Cpne6 (Copine-6) in Rattus norvegicus

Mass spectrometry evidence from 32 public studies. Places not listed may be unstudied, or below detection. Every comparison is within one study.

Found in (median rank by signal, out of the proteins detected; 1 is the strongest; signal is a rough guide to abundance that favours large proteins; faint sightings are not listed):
  trigeminal ganglion — rank 200 of 4800 (1 study)
  hippocampus — rank 250 of 4400 (9 studies, middle half 190 to 480)
  medial amygdala — rank 320 of 4500 (1 study)
  medial prefrontal cortex — rank 490 of 4500 (1 study)
  spinal cord — rank 640 of 6700 (2 studies, 520 to 750)
  visual cortex — rank 350 of 1900 (1 study)
  neocortex — rank 530 of 3300 (1 study)
  nucleus accumbens — rank 870 of 5900 (2 studies, 420 to 1300)
  brain — rank 710 of 3300 (5 studies, 500 to 1600)
  frontal cortex — rank 1000 of 5800 (2 studies, 560 to 1500)
  spinal dorsal horn — rank 730 of 1700 (1 study)
  cortical neurons — rank 1700 of 4700 (1 study)
  cerebral cortex — rank 1600 of 3900 (1 study)
  neurointermediate lobe of pituitary — rank 2800 of 7400 (2 studies, 2600 to 3100)
  primitive heart tube — rank 3700 of 7100 (1 study)

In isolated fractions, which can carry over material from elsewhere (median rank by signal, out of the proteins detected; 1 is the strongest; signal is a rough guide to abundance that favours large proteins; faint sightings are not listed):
  hippocampus, synaptoneurosomes — rank 130 of 3800 (1 study)
  hippocampus, synaptosomes — rank 180 of 2100 (1 study)
  frontal cortex, synaptosomes — rank 640 of 6700 (1 study)
  brain, synaptic vesicles — rank 370 of 2300 (2 studies, 360 to 380)

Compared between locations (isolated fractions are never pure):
  synaptic vesicle fraction vs synaptosome fraction, in Rattus norvegicus brain: 1.9-fold higher (n=3)